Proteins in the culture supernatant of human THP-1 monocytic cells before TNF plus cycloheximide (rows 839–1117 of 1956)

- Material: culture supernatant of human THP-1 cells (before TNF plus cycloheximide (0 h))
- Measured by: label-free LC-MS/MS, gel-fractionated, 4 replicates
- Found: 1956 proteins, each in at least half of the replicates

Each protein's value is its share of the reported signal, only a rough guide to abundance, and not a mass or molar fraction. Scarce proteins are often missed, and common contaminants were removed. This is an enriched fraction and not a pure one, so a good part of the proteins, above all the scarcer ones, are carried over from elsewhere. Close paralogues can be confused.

rank	gene	protein	share (ppm)	found in	known location
839	ATP5F1C	ATP synthase F(1) complex subunit gamma, mitochondrial	110	4/4	mitochondrion
840	CFAP20	Cilia- and flagella-associated protein 20	110	4/4	nucleus and cytoplasm
841	TXNDC17	Thioredoxin domain-containing protein 17	110	4/4	cytoplasm
842	GSR	Glutathione reductase, mitochondrial	110	4/4	mitochondrion and cytoplasm
843	RTCA	RNA 3'-terminal phosphate cyclase	110	4/4	nucleus and nucleoplasm
844	C11orf54	Ester hydrolase C11orf54	110	4/4	nucleus and cytoplasm
845	ADSL	Adenylosuccinate lyase	110	4/4	
846	DRG1	Developmentally-regulated GTP-binding protein 1	110	4/4	nucleus and cytoplasm
847	SNRPB/SNRPN	Small nuclear ribonucleoprotein-associated proteins B and B'	110	4/4	cytoplasm and cytosol
848	NMT1	Glycylpeptide N-tetradecanoyltransferase 1	110	4/4	cytoplasm and cytosol
849	RAB11A	Ras-related protein Rab-11A	110	4/4	cell membrane and endosome membrane
850	TPM4	Tropomyosin alpha-4 chain	110	4/4	cytoplasm and cytoskeleton
851	UBE2V2	Ubiquitin-conjugating enzyme E2 variant 2	110	4/4	
852	PRDX4	Peroxiredoxin-4	110	4/4	cytoplasm and endoplasmic reticulum
853	TUBA1A	Tubulin alpha-1A chain	110	4/4	cytoplasm and cytoskeleton
854	ARHGAP1	Rho GTPase-activating protein 1	110	4/4	cytoplasm
855	EIF2B1	Translation initiation factor eIF2B subunit alpha	110	4/4	cytoplasm and cytosol
856	NOP56	Nucleolar protein 56	110	4/4	nucleus and nucleolus
857	GSTM1/GSTM4	Glutathione S-transferase Mu 1	110	4/4	cytoplasm
858	TIMM8A	Mitochondrial import inner membrane translocase subunit Tim8 A	110	3/4	mitochondrion
859	PRPS1	Ribose-phosphate pyrophosphokinase 1	110	4/4	
860	SMAP2	Stromal membrane-associated protein 2	110	4/4	cytoplasm
861	LARS1	Leucine--tRNA ligase, cytoplasmic	110	4/4	cytoplasm
862	SNU13	NHP2-like protein 1	110	4/4	nucleus and nucleolus
863	STOM	Stomatin	110	4/4	cell membrane and cytoplasm
864	DSC2	Desmocollin-2	110	4/4	cell membrane and cell junction
865	GALK1	Galactokinase	110	4/4	
866	NHP2	H/ACA ribonucleoprotein complex subunit 2	110	4/4	nucleus and nucleolus
867	LYPLA1	Acyl-protein thioesterase 1	110	3/4	cytoplasm and cell membrane
868	CTBP1	C-terminal-binding protein 1	110	4/4	cytoplasm and nucleus
869	P3H1	Prolyl 3-hydroxylase 1	110	4/4	endoplasmic reticulum and secreted
870	PPIL1	Peptidyl-prolyl cis-trans isomerase-like 1	100	4/4	nucleus
871	POLR2G	DNA-directed RNA polymerase II subunit RPB7	100	4/4	nucleus
872	DCK	Deoxycytidine kinase	100	4/4	nucleus
873	VDAC1	Non-selective voltage-gated ion channel VDAC1	100	4/4	mitochondrion and cell membrane
874	GNB1	Guanine nucleotide-binding protein G(I)/G(S)/G(T) subunit beta-1	100	4/4	
875	GALM	Galactose mutarotase	100	3/4	cytoplasm
876	GYG1	Glycogenin-1	100	4/4	cytoplasm and nucleus
877	FLNB	Filamin-B	100	4/4	cytoplasm and cell cortex
878	FN1	Fibronectin	100	4/4	secreted and extracellular space
879	OAT	Ornithine aminotransferase, mitochondrial	100	4/4	mitochondrion
880	RPS4Y1	Small ribosomal subunit protein eS4, Y isoform 1	100	4/4	
881	DHPS	Deoxyhypusine synthase	100	4/4	
882	ISOC1	Isochorismatase domain-containing protein 1	100	4/4	
883	PDHA1/PDHA2	Pyruvate dehydrogenase E1 component subunit alpha, somatic form, mitochondrial	100	4/4	mitochondrion
884	RPE	Ribulose-phosphate 3-epimerase	100	3/4	
885	RPL27	Large ribosomal subunit protein eL27	100	2/4	cytoplasm and cytosol
886	EIF1AX/EIF1AY	Eukaryotic translation initiation factor 1A, X-chromosomal	100	3/4	cytoplasm
887	PFKP	ATP-dependent 6-phosphofructokinase, platelet type	100	4/4	cytoplasm
888	ENSA	Alpha-endosulfine	100	4/4	cytoplasm
889	SLC25A5	ADP/ATP translocase 2	100	3/4	mitochondrion and membrane
890	MNDA	Myeloid cell nuclear differentiation antigen	100	4/4	nucleus and cytoplasm
891	APOBEC3C	DNA dC->dU-editing enzyme APOBEC-3C	100	3/4	nucleus and cytoplasm
892	PABPC4	Polyadenylate-binding protein 4	100	4/4	cytoplasm
893	UFC1	Ubiquitin-fold modifier-conjugating enzyme 1	100	2/4	
894	DCUN1D1	DCN1-like protein 1	100	4/4	nucleus and cytoplasm
895	CHMP4B	Charged multivesicular body protein 4b	100	4/4	cytoplasm and cytosol
896	COPG1	Coatomer subunit gamma-1	100	4/4	cytoplasm and Golgi
897	RPL10A	Large ribosomal subunit protein uL1	100	4/4	cytoplasm
898	BPNT1	3'(2'),5'-bisphosphate nucleotidase 1	99	4/4	
899	SRSF1	Serine/arginine-rich splicing factor 1	99	4/4	cytoplasm and nucleus
900	MRI1	Methylthioribose-1-phosphate isomerase	99	4/4	nucleus and cytoplasm
901	EPHA7	Ephrin type-A receptor 7	99	4/4	cell membrane
902	UFD1	Ubiquitin recognition factor in ER-associated degradation protein 1	99	4/4	nucleus and cytoplasm
903	EIF2A	Eukaryotic translation initiation factor 2A	98	4/4	
904	RAB5B	Ras-related protein Rab-5B	98	4/4	cell membrane and early endosome membrane
905	SF1	Splicing factor 1	98	4/4	nucleus
906	COPS2	COP9 signalosome complex subunit 2	98	4/4	cytoplasm and nucleus
907	PRMT1	Protein arginine N-methyltransferase 1	97	4/4	nucleus and nucleoplasm
908	PLTP	Phospholipid transfer protein	97	4/4	secreted and nucleus
909	COX5A	Cytochrome c oxidase subunit 5A, mitochondrial	97	4/4	mitochondrion
910	RPA1	Replication protein A 70 kDa DNA-binding subunit	96	4/4	nucleus and pml body
911	AKR1C1	Aldo-keto reductase family 1 member C1	96	4/4	cytoplasm and cytosol
912	CTSS	Cathepsin S	96	4/4	lysosome and secreted
913	AIMP2	Aminoacyl tRNA synthase complex-interacting multifunctional protein 2	96	4/4	cytoplasm and cytosol
914	ADPRS	ADP-ribosylhydrolase ARH3	96	4/4	nucleus and cytoplasm
915	NADK2	NAD kinase 2, mitochondrial	95	4/4	mitochondrion
916	CEBPG	CCAAT/enhancer-binding protein gamma	95	2/4	nucleus
917	DPP3	Dipeptidyl peptidase 3	95	4/4	cytoplasm and cytosol
918	PSPC1	Paraspeckle component 1	95	4/4	nucleus and nucleolus
919	UBE4A	Ubiquitin conjugation factor E4 A	95	4/4	cytoplasm
920	MVD	Diphosphomevalonate decarboxylase	95	4/4	cytoplasm
921	WDR5	WD repeat-containing protein 5	94	4/4	nucleus
922	USP7	Ubiquitin carboxyl-terminal hydrolase 7	94	4/4	nucleus and cytoplasm
923	EIF4EBP1	Eukaryotic translation initiation factor 4E-binding protein 1	94	4/4	cytoplasm and nucleus
924	ESYT1	Extended synaptotagmin-1	94	4/4	endoplasmic reticulum and cell membrane
925	RPL18A	Large ribosomal subunit protein eL20	93	4/4	cytoplasm
926	TK1	Thymidine kinase, cytosolic	93	4/4	cytoplasm
927	GALNS	N-acetylgalactosamine-6-sulfatase	93	4/4	lysosome
928	AP1S1	AP-1 complex subunit sigma-1A	93	4/4	Golgi and cytoplasmic vesicle membrane
929	PLCG2	1-phosphatidylinositol 4,5-bisphosphate phosphodiesterase gamma-2	92	4/4	membrane raft
930	HYI	Putative hydroxypyruvate isomerase	91	4/4	
931	UTRN	Utrophin	91	2/4	postsynaptic cell membrane and cytoplasm
932	TUBB6	Tubulin beta-6 chain	91	4/4	cytoplasm and cytoskeleton
933	NAV3	Neuron navigator 3	91	3/4	nucleus
934	CORO1C	Coronin-1C	91	4/4	cell membrane and cell projection
935	SDHB	Succinate dehydrogenase [ubiquinone] iron-sulfur subunit, mitochondrial	90	4/4	mitochondrion
936	CSK	Tyrosine-protein kinase CSK	90	4/4	cytoplasm and cell membrane
937	NRDC	Nardilysin	90	4/4	mitochondrion and cell projection
938	PPP5C	Serine/threonine-protein phosphatase 5	89	4/4	nucleus and cytoplasm
939	EIF4B	Eukaryotic translation initiation factor 4B	89	4/4	
940	DENND2A	DENN domain-containing protein 2A	89	2/4	cytoplasm and cytoskeleton
941	SF3A1	Splicing factor 3A subunit 1	89	4/4	nucleus
942	TNPO1	Transportin-1	88	4/4	cytoplasm and nucleus
943	HNRNPUL1	Heterogeneous nuclear ribonucleoprotein U-like protein 1	88	4/4	nucleus
944	MARS1	Methionine--tRNA ligase, cytoplasmic	88	4/4	cytoplasm and cytosol
945	VAMP7	Vesicle-associated membrane protein 7	88	4/4	cytoplasmic vesicle and secretory vesicle membrane
946	SAP18	Histone deacetylase complex subunit SAP18	88	4/4	nucleus and cytoplasm
947	CLEC11A	C-type lectin domain family 11 member A	87	4/4	cytoplasm and secreted
948	SUCLG1	Succinate--CoA ligase [ADP/GDP-forming] subunit alpha, mitochondrial	87	3/4	mitochondrion
949	KYAT3	Kynurenine--oxoglutarate transaminase 3	87	3/4	
950	NAA15	N-alpha-acetyltransferase 15, NatA auxiliary subunit	87	4/4	cytoplasm and nucleus
951	RNASEH2C	Ribonuclease H2 subunit C	87	4/4	nucleus
952	SMC3	Structural maintenance of chromosomes protein 3	87	4/4	nucleus and chromosome
953	DERA	Deoxyribose-phosphate aldolase	87	4/4	cytoplasm and cytoplasmic granule
954	PCID2	PCI domain-containing protein 2	87	4/4	cytoplasm and nucleus
955	PKP1	Plakophilin-1	87	4/4	cell junction and desmosome
956	DDX21	Nucleolar RNA helicase 2	87	4/4	nucleus and nucleolus
957	LGALS7	Galectin-7	86	4/4	cytoplasm and nucleus
958	NUDT16	U8 snoRNA-decapping enzyme	86	4/4	nucleus and nucleoplasm
959	G3BP2	Ras GTPase-activating protein-binding protein 2	86	4/4	cytoplasm and stress granule
960	FUBP1	Far upstream element-binding protein 1	86	4/4	nucleus
961	ZC3H15	Zinc finger CCCH domain-containing protein 15	86	4/4	cytoplasm and nucleus
962	RAB8A	Ras-related protein Rab-8A	86	4/4	cell membrane and Golgi
963	H1-5	Histone H1.5	86	4/4	nucleus and chromosome
964	ISOC2	Isochorismatase domain-containing protein 2	85	4/4	cytoplasm and nucleus
965	OSGEP	tRNA N6-adenosine threonylcarbamoyltransferase	85	4/4	cytoplasm and nucleus
966	ETFB	Electron transfer flavoprotein subunit beta	85	4/4	mitochondrion
967	SUCLG2	Succinate--CoA ligase [GDP-forming] subunit beta, mitochondrial	85	4/4	mitochondrion
968	FABP3	Fatty acid-binding protein, heart	85	4/4	cytoplasm
969	GSS	Glutathione synthetase	85	4/4	
970	RUVBL1	RuvB-like 1	84	4/4	nucleus and nucleoplasm
971	MEF2D/MEF2A/MEF2C	Myocyte-specific enhancer factor 2D	84	3/4	nucleus
972	RPL22	Large ribosomal subunit protein eL22	84	4/4	cytoplasm
973	AP2A1	AP-2 complex subunit alpha-1	84	4/4	cell membrane and membrane
974	PSPH	Phosphoserine phosphatase	84	4/4	cytoplasm and cytosol
975	ACOT7	Cytosolic acyl coenzyme A thioester hydrolase	84	4/4	cytoplasm and cytosol
976	HMBS	Porphobilinogen deaminase	84	4/4	cytoplasm and cytosol
977	TP53RK	EKC/KEOPS complex subunit TP53RK	84	4/4	cytoplasm and nucleus
978	TNPO3	Transportin-3	83	4/4	nucleus and cytoplasm
979	BST1	ADP-ribosyl cyclase/cyclic ADP-ribose hydrolase 2	83	2/4	cell membrane
980	COMMD3	COMM domain-containing protein 3	83	4/4	cytoplasm and nucleus
981	SEPTIN6	Septin-6	83	4/4	cytoplasm and cytoskeleton
982	SUPT16H	FACT complex subunit SPT16	83	4/4	nucleus and chromosome
983	GLB1	Beta-galactosidase	83	4/4	lysosome and cytoplasm
984	RNASEH2A	Ribonuclease H2 subunit A	82	4/4	nucleus
985	KTN1	Kinectin	82	4/4	endoplasmic reticulum
986	GTF2I	General transcription factor II-I	82	4/4	cytoplasm and nucleus
987	GLUD1/GLUD2	Glutamate dehydrogenase 1, mitochondrial	82	4/4	mitochondrion and endoplasmic reticulum
988	BASP1	Brain acid soluble protein 1	82	4/4	cell membrane and cell projection
989	TUBB1	Tubulin beta-1 chain	82	4/4	cytoplasm and cytoskeleton
990	MAN2B1	Lysosomal alpha-mannosidase	82	4/4	lysosome
991	EIF3A	Eukaryotic translation initiation factor 3 subunit A	81	4/4	cytoplasm
992	LONP1	Lon protease homolog, mitochondrial	81	4/4	mitochondrion
993	IFI35	Interferon-induced 35 kDa protein	81	4/4	cytoplasm and nucleus
994	IPO4	Importin-4	81	4/4	cytoplasm and nucleus
995	RPIA	Ribose-5-phosphate isomerase	81	4/4	
996	COPS7B	COP9 signalosome complex subunit 7b	81	4/4	cytoplasm and nucleus
997	SPTAN1	Spectrin alpha chain, non-erythrocytic 1	81	4/4	cytoplasm and cytoskeleton
998	SDSL	Serine dehydratase-like	81	4/4	
999	HINT1	Adenosine 5'-monophosphoramidase HINT1	81	4/4	cytoplasm and nucleus
1000	SF3B4	Splicing factor 3B subunit 4	81	4/4	nucleus
1001	GNPNAT1	Glucosamine 6-phosphate N-acetyltransferase	81	4/4	Golgi and endosome membrane
1002	PTPA	Serine/threonine-protein phosphatase 2A activator	80	4/4	cytoplasm and nucleus
1003	TPR	Nucleoprotein TPR	80	4/4	nucleus and nuclear pore complex
1004	JPT2	Jupiter microtubule associated homolog 2	80	4/4	cytoplasm and nucleus
1005	MRTO4	mRNA turnover protein 4 homolog	80	4/4	nucleus and nucleolus
1006	CBX5	Chromobox protein homolog 5	80	4/4	nucleus and chromosome
1007	XPNPEP1	Xaa-Pro aminopeptidase 1	80	4/4	cytoplasm and cytosol
1008	DAZAP1	DAZ-associated protein 1	80	4/4	cytoplasm and nucleus
1009	CPOX	Oxygen-dependent coproporphyrinogen-III oxidase, mitochondrial	80	4/4	mitochondrion
1010	LANCL2	LanC-like protein 2	79	4/4	nucleus and cytoplasm
1011	IMPA1	Inositol monophosphatase 1	79	4/4	cytoplasm
1012	PPP6C	Serine/threonine-protein phosphatase 6 catalytic subunit	79	4/4	mitochondrion and cytoplasm
1013	DNAJB1	DnaJ homolog subfamily B member 1	79	4/4	cytoplasm and nucleus
1014	XPO5	Exportin-5	78	4/4	nucleus and cytoplasm
1015	GRPEL1	GrpE protein homolog 1, mitochondrial	78	4/4	mitochondrion
1016	ATP6V1E1	V-type proton ATPase subunit E 1	78	4/4	apical cell membrane and cytoplasmic vesicle
1017	CBX1	Chromobox protein homolog 1	78	4/4	nucleus
1018	MTA2	Metastasis-associated protein MTA2	78	3/4	nucleus
1019	PSMG3	Proteasome assembly chaperone 3	78	4/4	
1020	PEPD	Xaa-Pro dipeptidase	78	4/4	
1021	CHCHD2/CHCHD2P9	Coiled-coil-helix-coiled-coil-helix domain-containing protein 2	78	4/4	nucleus and mitochondrion
1022	BIN2	Bridging integrator 2	77	4/4	cytoplasm and cell projection
1023	RHEB	GTP-binding protein Rheb	77	4/4	endomembrane system and lysosome
1024	CIAO2B	Cytosolic iron-sulfur assembly component 2B	77	3/4	nucleus and cytoplasm
1025	SRSF3	Serine/arginine-rich splicing factor 3	77	2/4	nucleus and cytoplasm
1026	IL1RN	Interleukin-1 receptor antagonist protein	77	4/4	secreted and cytoplasm
1027	DKC1	H/ACA ribonucleoprotein complex subunit DKC1	76	4/4	nucleus and nucleolus
1028	MCTS1	Malignant T-cell-amplified sequence 1	76	4/4	cytoplasm
1029	GET3	ATPase GET3	76	3/4	cytoplasm and endoplasmic reticulum
1030	GMPS	GMP synthase [glutamine-hydrolyzing]	76	4/4	cytoplasm and cytosol
1031	NUDT2	Bis(5'-nucleosyl)-tetraphosphatase [asymmetrical]	76	3/4	
1032	QNG1	Queuosine 5'-phosphate N-glycosylase/hydrolase	76	4/4	
1033	EXOSC4	Exosome complex component RRP41	76	4/4	cytoplasm and nucleus
1034	DIAPH1	Protein diaphanous homolog 1	76	4/4	cell membrane and cell projection
1035	PITPNA	Phosphatidylinositol transfer protein alpha isoform	76	3/4	cytoplasm and nucleus
1036	SUGT1	Protein SGT1 homolog	75	4/4	cytoplasm and nucleus
1037	EIF3D	Eukaryotic translation initiation factor 3 subunit D	75	4/4	cytoplasm
1038	HEXA	Beta-hexosaminidase subunit alpha	75	4/4	lysosome
1039	PSMD4	26S proteasome non-ATPase regulatory subunit 4	75	4/4	
1040	NT5C	5'(3')-deoxyribonucleotidase, cytosolic type	75	4/4	cytoplasm
1041	CASP3	Caspase-3	75	4/4	cytoplasm
1042	GLIPR2	Golgi-associated plant pathogenesis-related protein 1	74	4/4	Golgi
1043	QPRT	Nicotinate-nucleotide pyrophosphorylase [carboxylating]	74	3/4	
1044	MEMO1	Protein MEMO1	74	4/4	
1045	DYNC1I2	Cytoplasmic dynein 1 intermediate chain 2	74	4/4	cytoplasm and cytoskeleton
1046	LANCL1	Glutathione S-transferase LANCL1	74	4/4	cytoplasm and cell membrane
1047	KPNA2	Importin subunit alpha-1	73	4/4	cytoplasm and nucleus
1048	EXOSC7	Exosome complex component RRP42	73	4/4	nucleus and nucleolus
1049	NUDCD2	NudC domain-containing protein 2	73	4/4	chromosome and centromere
1050	JCHAIN	Immunoglobulin J chain	73	4/4	secreted
1051	AP1B1	AP-1 complex subunit beta-1	73	4/4	Golgi and cytoplasmic vesicle
1052	PYM1	Partner of Y14 and mago	73	4/4	cytoplasm and nucleus
1053	POFUT1	GDP-fucose protein O-fucosyltransferase 1	73	4/4	endoplasmic reticulum
1054	RHOC	Rho-related GTP-binding protein RhoC	73	3/4	cell membrane and cleavage furrow
1055	HDHD2	Haloacid dehalogenase-like hydrolase domain-containing protein 2	72	4/4	
1056	UBXN1	UBX domain-containing protein 1	72	4/4	cytoplasm
1057	COL6A1	Collagen alpha-1(VI) chain	72	4/4	secreted and extracellular space
1058	SUPT5H	Transcription elongation factor SPT5	72	4/4	nucleus
1059	XPO7	Exportin-7	72	4/4	cytoplasm and nucleus
1060	UBE2M	NEDD8-conjugating enzyme Ubc12	72	4/4	
1061	SELENBP1	Methanethiol oxidase	72	2/4	nucleus and cytoplasm
1062	ATP6V1C1	V-type proton ATPase subunit C 1	72	4/4	cytoplasmic vesicle and secretory vesicle
1063	SEC23B	Protein transport protein Sec23B	72	4/4	cytoplasmic vesicle and copii-coated vesicle membrane
1064	ABHD10	Palmitoyl-protein thioesterase ABHD10, mitochondrial	72	4/4	mitochondrion
1065	PLD3	5'-3' exonuclease PLD3	72	4/4	endoplasmic reticulum and lysosome
1066	RPL4	Large ribosomal subunit protein uL4	71	4/4	cytoplasm
1067	BAG2	BAG family molecular chaperone regulator 2	71	3/4	
1068	KARS1	Lysine--tRNA ligase	71	4/4	cytoplasm and cytosol
1069	GLG1	Golgi apparatus protein 1	71	2/4	Golgi and cytoplasm
1070	LAMP1	Lysosome-associated membrane glycoprotein 1	71	4/4	lysosome and endosome membrane
1071	SMS	Spermine synthase	71	4/4	
1072	LSM7	U6 snRNA-associated Sm-like protein LSm7	71	4/4	nucleus
1073	HSPA4L	Heat shock 70 kDa protein 4L	70	4/4	cytoplasm and nucleus
1074	GSTM2	Glutathione S-transferase Mu 2	70	4/4	cytoplasm
1075	SUMO1	Small ubiquitin-related modifier 1	70	4/4	nucleus and cytoplasm
1076	FTH1	Ferritin heavy chain	70	4/4	cytoplasm and lysosome
1077	OGDH	2-oxoglutarate dehydrogenase complex component E1	70	4/4	mitochondrion and nucleus
1078	DYNLL1	Dynein light chain 1, cytoplasmic	70	4/4	cytoplasm and cytoskeleton
1079	UGP2	UTP--glucose-1-phosphate uridylyltransferase	70	4/4	cytoplasm
1080	DAG1	Dystroglycan 1	69	4/4	secreted and extracellular space
1081	SAFB	Scaffold attachment factor B1	69	4/4	nucleus
1082	AGL	Glycogen debranching enzyme	68	4/4	cytoplasm
1083	DNMT1	DNA (cytosine-5)-methyltransferase 1	68	4/4	nucleus
1084	QTRT1	Queuine tRNA-ribosyltransferase catalytic subunit 1	68	4/4	cytoplasm and mitochondrion
1085	NUP205	Nuclear pore complex protein Nup205	68	4/4	nucleus and nuclear pore complex
1086	TSFM	Elongation factor Ts, mitochondrial	68	4/4	mitochondrion
1087	RRM1	Ribonucleoside-diphosphate reductase large subunit	68	4/4	cytoplasm
1088	DBNL	Drebrin-like protein	68	4/4	cytoplasm and cytoskeleton
1089	PRDX1	Peroxiredoxin-1	68	4/4	cytoplasm and melanosome
1090	TIAL1	Nucleolysin TIAR	67	4/4	nucleus and cytoplasm
1091	SEC24D	Protein transport protein Sec24D	67	4/4	cytoplasmic vesicle and copii-coated vesicle membrane
1092	LAMTOR5	Ragulator complex protein LAMTOR5	67	3/4	lysosome and cytoplasm
1093	PRKAR2A	cAMP-dependent protein kinase type II-alpha regulatory subunit	67	4/4	cytoplasm and cell membrane
1094	PMM2	Phosphomannomutase 2	66	4/4	cytoplasm
1095	ESYT2	Extended synaptotagmin-2	66	4/4	cell membrane and endoplasmic reticulum
1096	GOLPH3	Golgi phosphoprotein 3	66	4/4	Golgi and mitochondrion
1097	DENR	Density-regulated protein	66	4/4	cytoplasm
1098	OVCA2	Esterase OVCA2	66	3/4	
1099	SEC24C	Protein transport protein Sec24C	66	4/4	cytoplasmic vesicle and copii-coated vesicle membrane
1100	DCTPP1	dCTP pyrophosphatase 1	66	4/4	mitochondrion and nucleus
1101	NCCRP1	F-box only protein 50	66	4/4	cytoplasm
1102	GATM	Glycine amidinotransferase, mitochondrial	66	4/4	mitochondrion and cytoplasm
1103	CNN2	Calponin-2	65	4/4	
1104	L3HYPDH	Trans-3-hydroxy-L-proline dehydratase	65	4/4	
1105	AP3M1	AP-3 complex subunit mu-1	65	3/4	Golgi and cytoplasmic vesicle membrane
1106	GSTK1	Glutathione S-transferase kappa 1	65	4/4	peroxisome
1107	ADISSP	Adipose-secreted signaling protein	65	2/4	secreted
1108	COPS6	COP9 signalosome complex subunit 6	65	4/4	nucleus and cytoplasm
1109	AIP	AH receptor-interacting protein	65	4/4	cytoplasm
1110	HDDC2	5'-deoxynucleotidase HDDC2	65	4/4	
1111	STX7	Syntaxin-7	64	4/4	early endosome membrane
1112	EIF3J	Eukaryotic translation initiation factor 3 subunit J	64	4/4	cytoplasm
1113	GET4	Golgi to ER traffic protein 4 homolog	64	4/4	cytoplasm and cytosol
1114	BLVRB	Flavin reductase (NADPH)	64	4/4	cytoplasm
1115	PTPRF	Receptor-type tyrosine-protein phosphatase F	64	4/4	membrane
1116	RPA2	Replication protein A 32 kDa subunit	64	4/4	nucleus and pml body
1117	PURA	Transcriptional activator protein Pur-alpha	64	4/4	nucleus